**RNA-binding post-transcriptional regulator cip1 (cip1) in Schizosaccharomyces pombe**

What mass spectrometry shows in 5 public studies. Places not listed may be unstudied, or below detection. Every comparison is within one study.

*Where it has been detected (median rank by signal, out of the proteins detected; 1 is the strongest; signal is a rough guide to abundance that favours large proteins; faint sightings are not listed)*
• cultured cells; #1600 of 3000 (2 studies, 1500 to 1700)

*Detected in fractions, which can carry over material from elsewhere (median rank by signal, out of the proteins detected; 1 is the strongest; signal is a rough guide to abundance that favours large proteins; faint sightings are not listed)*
• cultured cells, culture medium; #410 of 2800 (1 study)

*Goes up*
• thiamine (4 h, slp1 repression) vs 0 h, in fission yeast p41-nmt1:slp1 cells grown in EMM: 1.9× (n=4)
• thiamine (5 h, slp1 repression) vs 0 h, in fission yeast p41-nmt1:slp1 cells grown in EMM: 4.5× (n=4)
• phosphate-free medium for 4 h vs before starvation, in Schizosaccharomyces pombe whole-cell lysates: 1.3×
• phosphate-free medium for 8 h vs before starvation, in Schizosaccharomyces pombe whole-cell lysates: 1.6×
• phosphate-free medium for 12 h vs before starvation, in Schizosaccharomyces pombe whole-cell lysates: 1.7×
• phosphate-free medium for 24 h vs before starvation, in Schizosaccharomyces pombe whole-cell lysates: 1.6×